**SREBP cleavage activating protein (SCAP), Drosophila melanogaster [A1Z6J2]**

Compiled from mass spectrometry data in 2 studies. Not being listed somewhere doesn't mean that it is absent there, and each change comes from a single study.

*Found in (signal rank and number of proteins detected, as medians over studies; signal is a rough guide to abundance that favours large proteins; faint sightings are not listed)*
S2R+ cells — rank 1500 of 4200 (1 study)

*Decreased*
Fl(2)d knockdown vs lacZ control knockdown — Drosophila S2R+ cells — 1.6x (n=4)

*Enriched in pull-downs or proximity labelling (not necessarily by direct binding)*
Golgi Mgat2-TurboID vs cytosolic V5-TurboID labeling — NeutrAvidin pull-downs of biotinylated proteins from fat body of Drosophila melanogaster larvae 6 h after wing imaginal disc ablation — quantified only in Golgi Mgat2-TurboID (n=3)
ER BirA*G3-ER vs cytosolic V5-TurboID labeling — NeutrAvidin pull-downs of biotinylated proteins from fat body of Drosophila melanogaster larvae 6 h after wing imaginal disc ablation — quantified only in ER BirA*G3 (n=3)
Golgi Mgat2-TurboID vs lacZ without TurboID — NeutrAvidin pull-downs of biotinylated proteins from fat body of Drosophila melanogaster larvae 6 h after wing imaginal disc ablation — quantified only in Golgi Mgat2-TurboID (n=3)
Golgi Mgat2-TurboID vs lacZ without TurboID — NeutrAvidin pull-downs of biotinylated proteins from fat body of Drosophila melanogaster larvae 0 h after wing imaginal disc ablation — quantified only in Golgi Mgat2-TurboID (n=3)
Golgi Mgat2-TurboID vs lacZ without TurboID — NeutrAvidin pull-downs of biotinylated proteins from fat body of non-ablated Drosophila melanogaster larvae, sampled at the 6 h time point — quantified only in Golgi Mgat2-TurboID (n=3)